Gallus gallus HSBP1, Uncharacterized protein [A0A1D5PAM4]

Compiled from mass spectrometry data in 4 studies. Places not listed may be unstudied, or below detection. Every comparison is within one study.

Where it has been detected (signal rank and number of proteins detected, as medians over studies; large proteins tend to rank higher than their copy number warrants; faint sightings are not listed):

  midbrain	no. 1600 of 5800 (1 study)
  brain	no. 2000 of 6300 (1 study)
  DT40 cells	no. 3800 of 6100 (1 study)
  liver	no. 3600 of 5300 (1 study)